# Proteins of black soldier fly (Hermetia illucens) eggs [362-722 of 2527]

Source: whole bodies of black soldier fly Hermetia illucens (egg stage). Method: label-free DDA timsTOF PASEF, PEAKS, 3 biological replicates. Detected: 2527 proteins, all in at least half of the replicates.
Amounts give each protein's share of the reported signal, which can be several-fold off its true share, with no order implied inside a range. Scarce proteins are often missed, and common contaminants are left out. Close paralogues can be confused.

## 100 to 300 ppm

| Id | Protein |
| --- | --- |
| XP_037902394.1 | serine-rich adhesin for platelets |
| XP_037902426.1 | putative mediator of RNA polymerase II transcription subunit 12 |
| XP_037902783.1 | anillin isoform X2 |
| XP_037902825.1 | heat shock factor-binding protein 1 |
| XP_037902858.1 | 'S-methyl-5''-thioadenosine phosphorylase |
| XP_037902917.1 | ras-like GTP-binding protein YPT1 |
| XP_037902942.1 | serine/threonine-protein kinase nekl-2 |
| XP_037903057.1 | N6-adenosine-methyltransferase non-catalytic subunit |
| XP_037903081.1 | GATOR complex protein MIOS |
| XP_037903432.1 | PI-stichotoxin-She2a-like |
| XP_037903452.1 | NADH dehydrogenase [ubiquinone] iron-sulfur protein 6 mitochondrial |
| XP_037903674.1 | ragulator complex protein LAMTOR3 homolog |
| XP_037903744.1 | N6-adenosine-methyltransferase MT-A70-like protein |
| XP_037903833.1 | peflin |
| XP_037903870.1 | lipase member H-A-like isoform X2 |
| XP_037903873.1 | lipase member I-like |
| XP_037903889.1 | pancreatic triacylglycerol lipase-like |
| XP_037903891.1 | pancreatic triacylglycerol lipase-like |
| XP_037904091.1 | D-aspartate oxidase |
| XP_037904286.1 | heat shock protein 83 |
| XP_037904392.1 | spectrin beta chain non-erythrocytic 1 isoform X5 |
| XP_037904612.1 | chitin deacetylase 1 isoform X2 |
| XP_037905140.1 | neurogenic locus notch homolog protein 2-like |
| XP_037905232.1 | DNA primase small subunit |
| XP_037905240.1 | serine hydrolase-like protein isoform X1 |
| XP_037905299.1 | geranylgeranyl pyrophosphate synthase isoform X4 |
| XP_037905507.1 | putative RNA-binding protein Luc7-like 1 |
| XP_037905523.1 | 39S ribosomal protein L50 mitochondrial |
| XP_037905700.1 | 39S ribosomal protein L15 mitochondrial |
| XP_037905776.1 | phosphatidate cytidylyltransferase photoreceptor-specific |
| XP_037905803.1 | 39S ribosomal protein L46 mitochondrial |
| XP_037905872.1 | phosphoacetylglucosamine mutase |
| XP_037906002.1 | protein phosphatase inhibitor 2 |
| XP_037906357.1 | 2-oxoglutarate dehydrogenase mitochondrial isoform X3 |
| XP_037906477.1 | importin subunit alpha-7 |
| XP_037906516.1 | unconventional myosin-Va isoform X2 |
| XP_037906569.1 | ankyrin repeat and MYND domain-containing protein 2 |
| XP_037907002.1 | signal recognition particle 9 kDa protein |
| XP_037907059.1 | 28S ribosomal protein S35 mitochondrial |
| XP_037907090.1 | transmembrane protein 87A |
| XP_037907606.1 | tRNA (guanine(37)-N1)-methyltransferase |
| XP_037907669.1 | protein odr-4 homolog |
| XP_037908041.1 | serine protease inhibitor 27A |
| XP_037908180.1 | probable prefoldin subunit 4 |
| XP_037908483.1 | double-strand break repair protein MRE11 |
| XP_037908585.1 | uncharacterized protein LOC119650128 |
| XP_037908935.1 | kinesin-like protein Klp61F |
| XP_037909384.1 | cytochrome c-type heme lyase |
| XP_037909655.1 | nucleolysin TIAR isoform X2 |
| XP_037910125.1 | uncharacterized protein LOC119650955 |
| XP_037910534.1 | mitogen-activated protein kinase p38b-like isoform X1 |
| XP_037910550.1 | putative peptidyl-tRNA hydrolase PTRHD1 |
| XP_037910756.1 | cleavage stimulation factor subunit 2 |
| XP_037911044.1 | 'guanosine-3'' 5''-bis(diphosphate) 3''-pyrophosphohydrolase MESH1 |
| XP_037911562.1 | nucleoporin Nup43 |
| XP_037911644.1 | uncharacterized protein LOC119651891 |
| XP_037911729.1 | 39S ribosomal protein L11 mitochondrial |
| XP_037911864.1 | protein TRI1 |
| XP_037912081.1 | L-2-hydroxyglutarate dehydrogenase mitochondrial |
| XP_037912089.1 | protein BCCIP homolog |
| XP_037912787.1 | probable maleylacetoacetate isomerase 2 |
| XP_037912793.1 | probable small nuclear ribonucleoprotein Sm D2 |
| XP_037913126.1 | putative OPA3-like protein CG13603 isoform X2 |
| XP_037913297.1 | uncharacterized protein LOC119652941 |
| XP_037913397.1 | protein claret segregational |
| XP_037914227.1 | uncharacterized protein LOC119653571 |
| XP_037914262.1 | alpha/beta hydrolase domain-containing protein 17B-like |
| XP_037914440.1 | DNA polymerase epsilon subunit 3 |
| XP_037914687.1 | REST corepressor 2 isoform X1 |
| XP_037915294.1 | NADH dehydrogenase [ubiquinone] 1 alpha subcomplex assembly factor 3 |
| XP_037915547.1 | protein enabled isoform X6 |
| XP_037915835.1 | retinol dehydrogenase 13-like |
| XP_037916080.1 | ribonuclease H2 subunit A |
| XP_037916094.1 | general odorant-binding protein 99b-like |
| XP_037916158.1 | larval cuticle protein 65Ag1-like |
| XP_037916195.1 | PRADC1-like protein |
| XP_037916255.1 | uncharacterized protein LOC119654783 isoform X2 |
| XP_037916263.1 | nuclear inhibitor of protein phosphatase 1 |
| XP_037916435.1 | ras-related protein Rab6 isoform X2 |
| XP_037916442.1 | probable N-acetyltransferase san isoform X2 |
| XP_037916616.1 | 39S ribosomal protein L41 mitochondrial |
| XP_037916705.1 | hydroxyacid oxidase 1-like |
| XP_037916707.1 | lipid droplet-associated hydrolase |
| XP_037917580.1 | oxysterol-binding protein 1 isoform X2 |
| XP_037917788.1 | serine/threonine-protein kinase MARK2 isoform X20 |
| XP_037917793.1 | vacuolar protein sorting-associated protein 11 homolog isoform X2 |
| XP_037918240.1 | serine/threonine-protein kinase PAK mbt |
| XP_037918520.1 | uncharacterized protein LOC119656202 isoform X3 |
| XP_037918814.1 | transcription elongation factor SPT6 isoform X2 |
| XP_037919333.1 | probable 39S ribosomal protein L24 mitochondrial |
| XP_037919400.1 | neuferricin homolog |
| XP_037919518.1 | kelch-like protein 5 |
| XP_037919694.1 | ubiquitin-like protein 5 |
| XP_037920017.1 | structural maintenance of chromosomes protein 3 |
| XP_037920065.1 | ADP-ribosylation factor-like protein 6-interacting protein 1 |
| XP_037920414.1 | vitellogenin-2-like |
| XP_037920555.1 | vitellogenin-3-like |
| XP_037920644.1 | probable 28S ribosomal protein S23 mitochondrial |
| XP_037920677.1 | rab GTPase-binding effector protein 2 isoform X2 |
| XP_037920931.1 | probable alpha-aspartyl dipeptidase isoform X2 |
| XP_037920992.1 | uncharacterized protein LOC119657904 |
| XP_037921164.1 | casein kinase I-like |
| XP_037921754.1 | 39S ribosomal protein L38 mitochondrial |
| XP_037921964.1 | ras-related GTP-binding protein C |
| XP_037922051.1 | probable DNA-directed RNA polymerases I and III subunit RPAC2 |
| XP_037922471.1 | DNA polymerase epsilon subunit 2 |
| XP_037922522.1 | ubiquitin-conjugating enzyme E2-17 kDa |
| XP_037922857.1 | 60S ribosomal protein L37a |
| XP_037923227.1 | serine-threonine kinase receptor-associated protein |
| XP_037923228.1 | eukaryotic translation elongation factor 1 epsilon-1 |
| XP_037923238.1 | FAM172 family protein homolog CG10038 isoform X2 |
| XP_037923263.1 | 5-formyltetrahydrofolate cyclo-ligase-like |
| XP_037923478.1 | dihydrofolate reductase |
| XP_037924200.1 | peroxiredoxin-5 mitochondrial |
| XP_037924308.1 | 3-oxoacyl-[acyl-carrier-protein] synthase mitochondrial |
| XP_037924417.1 | ras-related GTP-binding protein A |
| XP_037924441.1 | uncharacterized protein LOC119660119 |
| XP_037924681.1 | geranylgeranyl transferase type-2 subunit beta |
| XP_037924901.1 | uncharacterized protein LOC119660425 |
| XP_037925444.1 | small glutamine-rich tetratricopeptide repeat-containing protein beta |
| XP_037925637.1 | ras-related protein Rac1 |
| XP_037925759.1 | ubiquitin-conjugating enzyme E2 J2 |
| XP_037926002.1 | adapter molecule Crk |
| XP_037926980.1 | uncharacterized protein LOC119661631 isoform X3 |
| XP_037927071.1 | cysteine protease ATG4B |
| XP_037927170.1 | CDK5RAP3-like protein |
| XP_037927188.1 | protein phosphatase 1 regulatory subunit 14B |

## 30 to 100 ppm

| Gene or accession | Protein name |
| --- | --- |
| XP_037902721.1 | NADPH:adrenodoxin oxidoreductase mitochondrial |
| XP_037903117.1 | esterase AAEL000016 |
| XP_037903129.1 | enolase-phosphatase E1 |
| XP_037903731.1 | 39S ribosomal protein L54 mitochondrial |
| XP_037903764.1 | uncharacterized protein LOC119647079 |
| XP_037903864.1 | NAD kinase 2 mitochondrial isoform X2 |
| XP_037904710.1 | arginine kinase isoform X2 |
| XP_037904721.1 | restin homolog isoform X2 |
| XP_037904881.1 | transcription elongation regulator 1 |
| XP_037905460.1 | transcription factor 25 isoform X2 |
| XP_037905478.1 | 28S ribosomal protein S18b mitochondrial |
| XP_037905549.1 | probable splicing factor arginine/serine-rich 7 |
| XP_037905970.1 | DDB1- and CUL4-associated factor 8 |
| XP_037906227.1 | probable aconitate hydratase mitochondrial |
| XP_037906409.1 | syntaxin-12 |
| XP_037906457.1 | charged multivesicular body protein 7 |
| XP_037906545.1 | tudor domain-containing protein 3 |
| XP_037906733.1 | innexin inx6-like |
| XP_037907014.1 | acyl carrier protein mitochondrial isoform X1 |
| XP_037907044.1 | pachytene checkpoint protein 2 homolog isoform X2 |
| XP_037907058.1 | superoxide dismutase |
| XP_037907065.1 | heat shock protein 27-like |
| XP_037907181.1 | general transcription factor IIH subunit 1 |
| XP_037907877.1 | UPF0687 protein C20orf27 homolog isoform X2 |
| XP_037907904.1 | H/ACA ribonucleoprotein complex subunit 2-like protein |
| XP_037908281.1 | drebrin-like protein |
| XP_037908661.1 | 3-phosphoinositide-dependent protein kinase 1 |
| XP_037908906.1 | probable Ufm1-specific protease 2 |
| XP_037908947.1 | mitochondrial inner membrane protein OXA1L |
| XP_037909173.1 | actin-interacting protein 1 isoform X2 |
| XP_037909379.1 | AN1-type zinc finger protein 5 isoform X4 |
| XP_037909514.1 | CD109 antigen |
| XP_037909651.1 | RNA pseudouridylate synthase domain-containing protein 2 isoform X2 |
| XP_037909793.1 | transitional endoplasmic reticulum ATPase TER94 isoform X2 |
| XP_037909924.1 | adenylosuccinate synthetase isoform X1 |
| XP_037910001.1 | serine--tRNA synthetase-like protein Slimp |
| XP_037910444.1 | fatty-acid amide hydrolase 2 |
| XP_037910759.1 | presenilin homolog isoform X2 |
| XP_037910876.1 | RWD domain-containing protein 1 |
| XP_037910948.1 | serine/arginine-rich splicing factor 7 isoform X2 |
| XP_037911167.1 | splicing factor 3B subunit 2 |
| XP_037911180.1 | inosine triphosphate pyrophosphatase |
| XP_037911694.1 | ubiquitin carboxyl-terminal hydrolase isoform X2 |
| XP_037911828.1 | protoporphyrinogen oxidase |
| XP_037912250.1 | 39S ribosomal protein L9 mitochondrial |
| XP_037912477.1 | phosphoglucomutase-2 |
| XP_037912902.1 | bolA-like protein DDB_G0274169 isoform X2 |
| XP_037912949.1 | dedicator of cytokinesis protein 9 isoform X7 |
| XP_037913096.1 | discs overgrown protein kinase |
| XP_037913107.1 | enolase |
| XP_037913164.1 | lethal(2) giant larvae protein isoform X1 |
| XP_037913316.1 | pre-mRNA-splicing factor ATP-dependent RNA helicase DHX16 |
| XP_037913368.1 | protein disulfide-isomerase A3 |
| XP_037913636.1 | transforming growth factor beta-1-induced transcript 1 protein |
| XP_037913649.1 | eukaryotic translation elongation factor 2 |
| XP_037913765.1 | rab GDP dissociation inhibitor alpha |
| XP_037913846.1 | bolA-like protein 3 |
| XP_037913930.1 | ras-related protein Rab-18-B isoform X2 |
| XP_037914072.1 | TRPL translocation defect protein 14 isoform X2 |
| XP_037914157.1 | coronin-6 isoform X2 |
| XP_037914399.1 | uncharacterized protein LOC119653649 isoform X6 |
| XP_037914816.1 | uncharacterized protein LOC119653842 |
| XP_037914824.1 | lymphokine-activated killer T-cell-originated protein kinase |
| XP_037915360.1 | chromatin assembly factor 1 subunit A |
| XP_037915364.1 | dual specificity mitogen-activated protein kinase kinase dSOR1 isoform X3 |
| XP_037915503.1 | heat shock protein 60A |
| XP_037915529.1 | protein CASC3 isoform X1 |
| XP_037915719.1 | GPN-loop GTPase 1 |
| XP_037915745.1 | protein transport protein Sec61 subunit beta |
| XP_037915750.1 | NADH dehydrogenase [ubiquinone] 1 alpha subcomplex subunit 13 |
| XP_037915918.1 | N-alpha-acetyltransferase 38 NatC auxiliary subunit |
| XP_037915921.1 | uncharacterized protein LOC119654548 |
| XP_037916081.1 | '7-methylguanosine phosphate-specific 5''-nucleotidase isoform X1 |
| XP_037916082.1 | '7-methylguanosine phosphate-specific 5''-nucleotidase isoform X2 |
| XP_037916286.1 | NHL repeat-containing protein 2 |
| XP_037916297.1 | nucleosome assembly protein 1-like 4 |
| XP_037916338.1 | glutathione S-transferase 1-like |
| XP_037916559.1 | cytochrome c oxidase assembly factor 7 homolog |
| XP_037916701.1 | splicing factor U2af 38 kDa subunit |
| XP_037916832.1 | cytochrome c oxidase assembly factor 5 |
| XP_037916951.1 | probable phenylalanine--tRNA ligase mitochondrial |
| XP_037917514.1 | peptide chain release factor 1-like mitochondrial |
| XP_037917525.1 | tubulin-specific chaperone E |
| XP_037917545.1 | coiled-coil domain-containing protein 22 homolog |
| XP_037917675.1 | very-long-chain enoyl-CoA reductase |
| XP_037918167.1 | sister chromatid cohesion protein DCC1 |
| XP_037918234.1 | pyridoxal phosphate phosphatase PHOSPHO2 |
| XP_037918601.1 | uncharacterized protein LOC119656255 |
| XP_037918656.1 | WD repeat-containing protein CG11141 |
| XP_037918658.1 | ubiquitin-like modifier-activating enzyme 1 |
| XP_037918961.1 | CCR4-NOT transcription complex subunit 11 isoform X1 |
| XP_037918984.1 | cecropin-like peptide 1 |
| XP_037919082.1 | triosephosphate isomerase |
| XP_037919089.1 | rho-associated protein kinase 1 isoform X2 |
| XP_037919177.1 | tyrosine--tRNA ligase mitochondrial |
| XP_037919212.1 | splicing factor 3B subunit 1 isoform X1 |
| XP_037919551.1 | histone H3.3A |
| XP_037919712.1 | vitellogenin-1-like |
| XP_037919806.1 | protein C19orf12 homolog |
| XP_037919825.1 | AMP deaminase 2 isoform X5 |
| XP_037920217.1 | U1 small nuclear ribonucleoprotein A |
| XP_037920285.1 | deubiquitinase OTUD6B |
| XP_037920578.1 | nucleolar protein 56 |
| XP_037920739.1 | tyrosine-protein phosphatase non-receptor type 23 |
| XP_037920772.1 | estradiol 17-beta-dehydrogenase 8 |
| XP_037920802.1 | protein-L-isoaspartate(D-aspartate) O-methyltransferase |
| XP_037920880.1 | DNA-directed RNA polymerases I II and III subunit RPABC1 |
| XP_037921140.1 | uncharacterized protein LOC119657994 |
| XP_037921196.1 | vitellogenin-1-like isoform X2 |
| XP_037921346.1 | clavesin-2 |
| XP_037921440.1 | ADP-ribosylation factor-like protein 3 |
| XP_037921523.1 | C-factor |
| XP_037921896.1 | 39S ribosomal protein L22 mitochondrial |
| XP_037921937.1 | PIH1 domain-containing protein 1 isoform X1 |
| XP_037921967.1 | respirasome Complex Assembly Factor 1 |
| XP_037922375.1 | C2 domain-containing protein 5 isoform X3 |
| XP_037922443.1 | organic cation transporter protein-like isoform X2 |
| XP_037923040.1 | endoplasmin |
| XP_037923073.1 | U6 snRNA-associated Sm-like protein LSm6 |
| XP_037923104.1 | SRA stem-loop-interacting RNA-binding protein mitochondrial |
| XP_037923551.1 | retinal dehydrogenase 1-like |
| XP_037923633.1 | GATOR complex protein WDR24-like |
| XP_037923702.1 | probable elongation factor 1-delta |
| XP_037923851.1 | peptidyl-prolyl cis-trans isomerase 5 |
| XP_037924127.1 | probable fatty acid-binding protein |
| XP_037924218.1 | signal recognition particle 54 kDa protein |
| XP_037924476.1 | probable ubiquitin carboxyl-terminal hydrolase FAF |
| XP_037924583.1 | annexin B9 isoform X3 |
| XP_037924731.1 | pre-mRNA-splicing factor ISY1 homolog |
| XP_037924853.1 | E3 ubiquitin-protein ligase HRD1 isoform X2 |
| XP_037925252.1 | uncharacterized protein LOC119660619 |
| XP_037925576.1 | contactin |
| XP_037925936.1 | peroxiredoxin 1 |
| XP_037926094.1 | inositol 1 4 5-trisphosphate receptor isoform X3 |
| XP_037926704.1 | ribonucleoside-diphosphate reductase large subunit |
| XP_037926705.1 | serine/threonine-protein kinase RIO3 |
| XP_037926766.1 | mucin-17 isoform X2 |
| XP_037926844.1 | nuclear receptor-binding protein homolog isoform X1 |

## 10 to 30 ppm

| Id | Protein |
| --- | --- |
| XP_037902837.1 | WD repeat-containing protein 55 homolog |
| XP_037902899.1 | elongation factor Tu-like |
| XP_037902936.1 | 60S ribosomal protein L13 |
| XP_037903739.1 | cell growth-regulating nucleolar protein |
| XP_037903961.1 | GTP-binding nuclear protein Ran |
| XP_037904340.1 | probable phospholipid hydroperoxide glutathione peroxidase isoform X4 |
| XP_037904651.1 | adenylyl cyclase-associated protein 1 isoform X3 |
| XP_037905033.1 | proton-coupled amino acid transporter-like protein pathetic isoform X1 |
| XP_037905606.1 | isocitrate dehydrogenase |
| XP_037905612.1 | GDP-Man:Man(3)GlcNAc(2)-PP-Dol alpha-1 2-mannosyltransferase |
| XP_037905692.1 | probable aminoacyl tRNA synthase complex-interacting multifunctional protein 2 isoform X1 |
| XP_037905770.1 | probable beta-hexosaminidase fdl isoform X4 |
| XP_037905844.1 | proliferation-associated protein 2G4 |
| XP_037906552.1 | uncharacterized protein LOC119648785 isoform X1 |
| XP_037906567.1 | uncharacterized protein LOC119648794 |
| XP_037906613.1 | digestive cysteine proteinase 1-like |
| XP_037907354.1 | protein prune homolog 2 |
| XP_037907451.1 | 60S ribosomal protein L8 |
| XP_037907554.1 | succinate--CoA ligase |
| XP_037907961.1 | 1 5-anhydro-D-fructose reductase-like |
| XP_037908075.1 | vacuolar protein sorting-associated protein 26C |
| XP_037908386.1 | 10 kDa heat shock protein mitochondrial |
| XP_037908691.1 | rab-like protein 3 |
| XP_037909467.1 | eukaryotic initiation factor 4A |
| XP_037909557.1 | pyruvate kinase-like isoform X2 |
| XP_037909745.1 | myb-like protein Q |
| XP_037909818.1 | trifunctional enzyme subunit alpha mitochondrial isoform X2 |
| XP_037909865.1 | V-type proton ATPase subunit B |
| XP_037910325.1 | cullin-associated NEDD8-dissociated protein 1 |
| XP_037910486.1 | 26S proteasome non-ATPase regulatory subunit 1 |
| XP_037910511.1 | very long-chain specific acyl-CoA dehydrogenase mitochondrial |
| XP_037910592.1 | Krueppel homolog 2 |
| XP_037911014.1 | elongation factor 1-gamma |
| XP_037911043.1 | probable phosphoserine aminotransferase |
| XP_037911144.1 | general odorant-binding protein 99a-like |
| XP_037911214.1 | 60S ribosomal protein L5 |
| XP_037911272.1 | glycine--tRNA ligase |
| XP_037911350.1 | probable aminopeptidase NPEPL1 isoform X2 |
| XP_037911394.1 | prothymosin alpha-A-like |
| XP_037911993.1 | protein aubergine |
| XP_037912056.1 | ADP ATP carrier protein |
| XP_037912248.1 | protein l(2)37Cc |
| XP_037912642.1 | 46 kDa FK506-binding nuclear protein |
| XP_037912682.1 | glycogen debranching enzyme isoform X1 |
| XP_037912707.1 | pollen-specific leucine-rich repeat extensin-like protein 1 |
| XP_037912792.1 | proteasome subunit alpha type-6-like |
| XP_037912953.1 | general odorant-binding protein 99a-like |
| XP_037912960.1 | alpha-2-macroglobulin receptor-associated protein |
| XP_037913067.1 | importin subunit alpha |
| XP_037913104.1 | phenylalanine--tRNA ligase beta subunit |
| XP_037913302.1 | phenylalanine--tRNA ligase alpha subunit |
| XP_037913352.1 | CCR4-NOT transcription complex subunit 10 |
| XP_037913713.1 | profilin |
| XP_037913940.1 | 60S acidic ribosomal protein P2 |
| XP_037914280.1 | serine/threonine-protein kinase grp |
| XP_037914506.1 | cell division cycle protein 20 homolog isoform X2 |
| XP_037914671.1 | nuclear cap-binding protein subunit 1 |
| XP_037914953.1 | 26S proteasome regulatory subunit 7 |
| XP_037915798.1 | 40S ribosomal protein S18 |
| XP_037915899.1 | 26S proteasome regulatory subunit 6B |
| XP_037916014.1 | general odorant-binding protein 99a-like |
| XP_037916366.1 | attacin-A-like |
| XP_037917145.1 | THO complex subunit 7 homolog |
| XP_037917237.1 | calmodulin |
| XP_037917241.1 | regulator of microtubule dynamics protein 1-like |
| XP_037917290.1 | translationally-controlled tumor protein homolog |
| XP_037917522.1 | ribosome biogenesis protein WDR12 homolog |
| XP_037917569.1 | superoxide dismutase |
| XP_037917610.1 | peptidyl-prolyl cis-trans isomerase Fkbp12 |
| XP_037917680.1 | 'elongation factor 1-beta'' |
| XP_037918414.1 | uncharacterized protein LOC119656151 |
| XP_037918446.1 | putative uncharacterized protein DDB_G0282133 isoform X2 |
| XP_037918623.1 | eukaryotic translation initiation factor 5A |
| XP_037918689.1 | protein mahjong |
| XP_037918952.1 | CAD protein |
| XP_037919204.1 | NFU1 iron-sulfur cluster scaffold homolog mitochondrial-like |
| XP_037919305.1 | neutral alpha-glucosidase AB isoform X3 |
| XP_037919442.1 | thymosin beta isoform X2 |
| XP_037919483.1 | neuropathy target esterase sws isoform X1 |
| XP_037919596.1 | ATP-dependent RNA helicase me31b |
| XP_037919748.1 | FK506-binding protein 59 isoform X1 |
| XP_037920806.1 | alcohol dehydrogenase class-3-like |
| XP_037921041.1 | 26S proteasome regulatory subunit 8 |
| XP_037921435.1 | moesin/ezrin/radixin homolog 1 |
| XP_037921520.1 | thioredoxin reductase 1 mitochondrial-like isoform X1 |
| XP_037922211.1 | uncharacterized protein LOC119658695 |
| XP_037922425.1 | spermine oxidase isoform X2 |
| XP_037922458.1 | sepiapterin reductase |
| XP_037923116.1 | mpv17-like protein |
| XP_037923164.1 | COMM domain-containing protein 3 |
| XP_037923410.1 | 40S ribosomal protein S8 |
| XP_037923508.1 | hydroxysteroid dehydrogenase-like protein 2 |
| XP_037924433.1 | replication protein A 70 kDa DNA-binding subunit |
| XP_037924779.1 | queuosine salvage protein |
| XP_037925285.1 | 26S proteasome non-ATPase regulatory subunit 2 |
| XP_037925563.1 | chitinase-like protein Idgf4 |